Serine hydrolases captured by the alkyne phosphonate probe JB-160 in Plasmodium falciparum 3D7

Proteins from cultured Plasmodium falciparum 3D7 parasites were labelled with JB-160, a lipidic mixed alkyl/aryl phosphonate probe with an alkyne handle, or left without probe. Phosphonates of this kind covalently phosphonylate the catalytic serine of serine hydrolases. Probe-bound proteins were biotinylated by click chemistry, enriched on streptavidin and quantified label-free against a no-probe pull-down that captures only background binders.

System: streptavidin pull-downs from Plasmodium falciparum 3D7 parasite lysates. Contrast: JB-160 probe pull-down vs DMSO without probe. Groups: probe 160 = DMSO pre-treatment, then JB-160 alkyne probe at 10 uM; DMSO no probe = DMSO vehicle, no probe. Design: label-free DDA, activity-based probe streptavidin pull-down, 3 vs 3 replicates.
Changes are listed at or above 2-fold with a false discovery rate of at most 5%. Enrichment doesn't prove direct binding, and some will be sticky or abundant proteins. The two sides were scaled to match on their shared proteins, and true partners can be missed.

Of 81 proteins tested, 3 were enriched.

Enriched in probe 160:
symbol,protein_name,fold_change,same_direction_in
PF3D7_0709700,Prodrug activation and resistance esterase,27×,3/3
PF3D7_1038900,"Esterase, putative",3.8×,3/3
PF3D7_0532300,PRESAN domain-containing protein,3.7×,3/3

The prodrug activation and resistance esterase (PARE) is by far the most strongly enriched protein, followed by a putative esterase. A PRESAN domain-containing protein is also enriched; it has no known hydrolase activity and may be an indirect or weaker target.